# Proteins in conditioned medium from human iPSC-derived mesenchymal progenitors and bone marrow stromal cells

Conditioned medium is culture medium that cells have grown in, so it collects the proteins they secrete or shed. Here media conditioned by mesenchymal progenitors derived from human induced pluripotent stem cells, including progenitors pre-cultured for 14 days, were pooled with the study's control media, including medium from bone marrow mesenchymal stromal cells. The study tested whether such media can stimulate bone-forming differentiation of adult and aged bone marrow stromal cells.

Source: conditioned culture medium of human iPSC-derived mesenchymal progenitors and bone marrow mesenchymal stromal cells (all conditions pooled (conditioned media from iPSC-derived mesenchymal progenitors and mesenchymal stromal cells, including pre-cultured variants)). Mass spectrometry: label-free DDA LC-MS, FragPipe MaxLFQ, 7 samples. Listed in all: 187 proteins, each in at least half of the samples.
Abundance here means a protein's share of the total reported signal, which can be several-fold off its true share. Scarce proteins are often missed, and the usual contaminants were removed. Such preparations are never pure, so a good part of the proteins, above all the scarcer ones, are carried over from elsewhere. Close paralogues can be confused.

| gene | abundance (%) | found in |
| --- | --- | --- |
| FN1 | 13 | 7/7 |
| VIM | 8.3 | 7/7 |
| ACTG1 | 7.3 | 7/7 |
| SPARC | 7.2 | 7/7 |
| MMP1 | 6.1 | 7/7 |
| IGFBP7 | 2.8 | 7/7 |
| LGALS1 | 2.8 | 7/7 |
| COL1A1 | 2.6 | 7/7 |
| THBS1 | 2 | 7/7 |
| FSTL1 | 2 | 7/7 |
| TMSB4X | 1.9 | 7/7 |
| PFN1 | 1.8 | 7/7 |
| PTX3 | 1.8 | 7/7 |
| COL1A2 | 1.6 | 7/7 |
| LDHA | 1.3 | 7/7 |
| TAGLN | 1.3 | 6/7 |
| ENO1 | 1.2 | 7/7 |
| CALM1 | 1.1 | 6/7 |
| BGN | 1.1 | 7/7 |
| YWHAZ | 1 | 7/7 |
| CFL1 | 1 | 7/7 |
| TPM4 | 0.96 | 7/7 |
| ACTN1 | 0.83 | 7/7 |
| SERPINE1 | 0.83 | 7/7 |
| TIMP1 | 0.8 | 7/7 |
| TPM2 | 0.8 | 4/7 |
| GAPDH | 0.76 | 7/7 |
| COL6A1 | 0.74 | 7/7 |
| TMSB10 | 0.72 | 5/7 |
| FBLN1 | 0.65 | 6/7 |
| UCHL1 | 0.63 | 7/7 |
| NME2 | 0.57 | 7/7 |
| FLNA | 0.53 | 7/7 |
| EEF1A1 | 0.53 | 7/7 |
| POSTN | 0.52 | 4/7 |
| MIF | 0.52 | 5/7 |
| HSP90AA1 | 0.51 | 7/7 |
| MYH9 | 0.49 | 7/7 |
| TPI1 | 0.49 | 7/7 |
| ALDOA | 0.48 | 7/7 |
| LDHB | 0.46 | 7/7 |
| TAGLN2 | 0.42 | 6/7 |
| COL6A2 | 0.38 | 7/7 |
| ACTA2 | 0.37 | 4/7 |
| MSN | 0.35 | 7/7 |
| FBN1 | 0.34 | 7/7 |
| CCN2 | 0.32 | 5/7 |
| HSPA8 | 0.32 | 7/7 |
| PGK1 | 0.32 | 7/7 |
| YWHAE | 0.31 | 7/7 |
| TGFBI | 0.29 | 7/7 |
| MYL6 | 0.29 | 7/7 |
| CALD1 | 0.27 | 4/7 |
| CALU | 0.26 | 4/7 |
| HSP90AB1 | 0.25 | 7/7 |
| LOX | 0.25 | 4/7 |
| COL6A3 | 0.24 | 7/7 |
| ACTN4 | 0.24 | 7/7 |
| TPM1 | 0.24 | 4/7 |
| QSOX1 | 0.23 | 7/7 |
| PGAM1 | 0.23 | 7/7 |
| AHNAK | 0.21 | 5/7 |
| CSRP1 | 0.2 | 5/7 |
| YWHAG | 0.2 | 5/7 |
| S100A11 | 0.2 | 6/7 |
| PRDX6 | 0.19 | 7/7 |
| PCOLCE | 0.18 | 7/7 |
| H4C1 | 0.18 | 4/7 |
| NPM1 | 0.17 | 4/7 |
| EEF2 | 0.17 | 7/7 |
| TPM3 | 0.17 | 6/7 |
| HNRNPA2B1 | 0.17 | 6/7 |
| VCAN | 0.16 | 5/7 |
| VCL | 0.16 | 7/7 |
| LMNA | 0.16 | 7/7 |
| DKK3 | 0.16 | 5/7 |
| DSTN | 0.15 | 4/7 |
| IGFBP2 | 0.15 | 7/7 |
| PSAP | 0.15 | 4/7 |
| PPIB | 0.15 | 5/7 |
| PARK7 | 0.15 | 6/7 |
| LOXL2 | 0.14 | 5/7 |
| SERPINH1 | 0.13 | 4/7 |
| SERPINF1 | 0.13 | 4/7 |
| LASP1 | 0.13 | 4/7 |
| YWHAB | 0.13 | 7/7 |
| NCL | 0.13 | 4/7 |
| PLS3 | 0.12 | 6/7 |
| GDI2 | 0.11 | 6/7 |
| PKM | 0.11 | 7/7 |
| MYL12B | 0.11 | 5/7 |
| STC2 | 0.11 | 5/7 |
| EEF1D | 0.1 | 6/7 |
| HSPG2 | 0.1 | 5/7 |
| THBS2 | 0.1 | 6/7 |
| RPLP2 | 0.098 | 5/7 |
| CAP1 | 0.097 | 5/7 |
| TKT | 0.097 | 7/7 |
| COL5A1 | 0.096 | 4/7 |
| HNRNPA1 | 0.095 | 5/7 |
| SH3BGRL3 | 0.09 | 5/7 |
| EIF5A | 0.09 | 5/7 |
| ARHGDIA | 0.09 | 6/7 |
| MMP2 | 0.089 | 7/7 |
| INHBA | 0.089 | 4/7 |
| WDR1 | 0.087 | 6/7 |
| YWHAQ | 0.085 | 6/7 |
| ZYX | 0.085 | 4/7 |
| IGFBP4 | 0.085 | 5/7 |
| C3 | 0.084 | 7/7 |
| TLN1 | 0.079 | 7/7 |
| CNN3 | 0.073 | 4/7 |
| COL4A2 | 0.072 | 5/7 |
| FSCN1 | 0.071 | 6/7 |
| EEF1G | 0.07 | 6/7 |
| CORO1C | 0.068 | 6/7 |
| CLIC1 | 0.068 | 6/7 |
| PXDN | 0.068 | 6/7 |
| ANXA2 | 0.066 | 7/7 |
| MDH2 | 0.066 | 6/7 |
| TUBA1C | 0.062 | 7/7 |
| PLEC | 0.061 | 5/7 |
| ARPC4 | 0.061 | 6/7 |
| RAN | 0.059 | 5/7 |
| COL3A1 | 0.058 | 4/7 |
| CLIC4 | 0.057 | 5/7 |
| STMN1 | 0.057 | 4/7 |
| LAMC1 | 0.057 | 6/7 |
| VCP | 0.054 | 7/7 |
| DPYSL2 | 0.054 | 6/7 |
| FLNB | 0.054 | 6/7 |
| TXNDC17 | 0.052 | 6/7 |
| GPI | 0.052 | 5/7 |
| MDH1 | 0.051 | 5/7 |
| CDH13 | 0.051 | 4/7 |
| CALR | 0.05 | 5/7 |
| SERPINE2 | 0.048 | 5/7 |
| MARCKS | 0.048 | 5/7 |
| COL12A1 | 0.048 | 6/7 |
| HTRA1 | 0.046 | 5/7 |
| RPLP0 | 0.045 | 5/7 |
| PDLIM7 | 0.045 | 5/7 |
| NID2 | 0.044 | 6/7 |
| P4HB | 0.044 | 5/7 |
| LTBP1 | 0.042 | 5/7 |
| TIMP2 | 0.041 | 4/7 |
| COL5A2 | 0.041 | 4/7 |
| TNC | 0.039 | 5/7 |
| EIF4A1 | 0.039 | 5/7 |
| FLNC | 0.038 | 5/7 |
| PDIA3 | 0.035 | 4/7 |
| PEBP1 | 0.034 | 5/7 |
| ACTR3 | 0.034 | 5/7 |
| TGFB2 | 0.033 | 4/7 |
| AKAP12 | 0.032 | 4/7 |
| FBN2 | 0.032 | 5/7 |
| CDH2 | 0.032 | 4/7 |
| EEF1B2 | 0.03 | 4/7 |
| CCDC80 | 0.03 | 4/7 |
| RPSA | 0.027 | 5/7 |
| CLSTN1 | 0.027 | 5/7 |
| EFEMP1 | 0.027 | 5/7 |
| LAMB1 | 0.027 | 5/7 |
| ORM1 | 0.027 | 4/7 |
| PSAT1 | 0.026 | 4/7 |
| PLOD1 | 0.025 | 5/7 |
| CNN2 | 0.024 | 4/7 |
| DDX39B | 0.024 | 5/7 |
| EMILIN1 | 0.023 | 4/7 |
| AEBP1 | 0.023 | 4/7 |
| AGRN | 0.023 | 6/7 |
| PRDX2 | 0.022 | 4/7 |
| SEPTIN11 | 0.022 | 5/7 |
| COTL1 | 0.022 | 4/7 |
| HSPA5 | 0.02 | 4/7 |
| ARF3 | 0.02 | 4/7 |
| HNRNPK | 0.018 | 5/7 |
| CSPG4 | 0.015 | 4/7 |
| SERPINA3 | 0.014 | 4/7 |
| ARPC2 | 0.013 | 4/7 |
| HSP90B1 | 0.012 | 4/7 |
| SPTAN1 | 0.011 | 4/7 |
| CBR1 | 0.0095 | 4/7 |
| CLTC | 0.0084 | 4/7 |
| GPC1 | 0.006 | 4/7 |
| STIP1 | 0.005 | 4/7 |
| PYGB | 0.004 | 4/7 |

Extracellular matrix and matricellular proteins lead the list, including fibronectin, SPARC, type I and VI collagens, thrombospondin-1, IGFBP7 and periostin, together with the collagenase MMP1 and the protease inhibitors TIMP1 and PAI-1. Abundant cytoplasmic proteins such as vimentin, actin, profilin, cofilin and glycolytic enzymes are also prominent, which likely reflects release from damaged cells or vesicles rather than classical secretion. Because several media types are pooled, the ranking describes their combined content, not any single culture.